# Vitronectin (VTN), Oryctolagus cuniculus

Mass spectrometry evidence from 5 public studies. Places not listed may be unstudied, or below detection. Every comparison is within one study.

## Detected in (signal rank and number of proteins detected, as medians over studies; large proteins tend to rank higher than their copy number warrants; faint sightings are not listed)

- heart left ventricle | rank 460 of 4300 (1 study)
- liver | rank 530 of 800 (3 studies, 500 to 560)
- liver (Oryctolagus cuniculus with Rabbit haemorrhagic disease virus) | rank 730 of 1200 (1 study)

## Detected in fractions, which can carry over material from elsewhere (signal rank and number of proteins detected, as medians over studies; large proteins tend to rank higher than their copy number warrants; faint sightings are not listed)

- blood serum, depleted of abundant proteins (Oryctolagus cuniculus with Schistosoma japonicum) | rank 27 of 280 (1 study)
- blood serum, depleted of abundant proteins | rank 29 of 310 (1 study)